Equus caballus WD40 repeat-containing protein SMU1 (SMU1) [A0A9L0RVU7]

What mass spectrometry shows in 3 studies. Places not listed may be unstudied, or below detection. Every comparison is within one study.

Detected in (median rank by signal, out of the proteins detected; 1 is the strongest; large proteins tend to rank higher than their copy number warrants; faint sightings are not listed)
• endometrium  #1300 of 2000 (1 study)
• superficial digital flexor tendon  #2100 of 4600 (1 study)
• common digital extensor tendon  #1900 of 3800 (1 study)
• deep digital flexor tendon  #2100 of 3900 (1 study)
• articular cartilage  #2000 of 3000 (1 study)